Title: Serpin family F member 2 (SERPINF2), Equus caballus [A0A9L0TER8]

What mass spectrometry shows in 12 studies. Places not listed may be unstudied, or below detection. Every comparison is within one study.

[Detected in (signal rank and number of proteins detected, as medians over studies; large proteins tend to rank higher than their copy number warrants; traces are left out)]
• blood plasma	rank 45 of 130 (1 study)
• peritoneal fluid	rank 48 of 100 (1 study)
• seminal plasma	rank 120 of 550 (1 study)
• synovial fluid	rank 110 of 420 (2 studies, 65 to 150)
• common digital extensor tendon	rank 500 of 3800 (1 study)
• right atrium	rank 520 of 3900 (2 studies, 340 to 710)
• left atrium	rank 480 of 3100 (3 studies, 360 to 790)
• deep digital flexor tendon	rank 580 of 3900 (1 study)
• right ventricle	rank 760 of 4600 (1 study)
• superficial digital flexor tendon	rank 790 of 4600 (1 study)
• endometrium	rank 620 of 2000 (1 study)
• left ventricle	rank 840 of 3600 (2 studies, 560 to 1100)
• articular cartilage	rank 1000 of 3000 (1 study)

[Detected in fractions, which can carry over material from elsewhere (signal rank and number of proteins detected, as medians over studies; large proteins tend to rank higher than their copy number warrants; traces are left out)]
• blood plasma, depleted of abundant proteins	rank 33 of 930 (1 study)

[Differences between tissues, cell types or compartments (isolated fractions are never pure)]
• superficial digital flexor tendon vs common digital extensor tendon [Equus caballus]: 1.6-fold lower (n=19)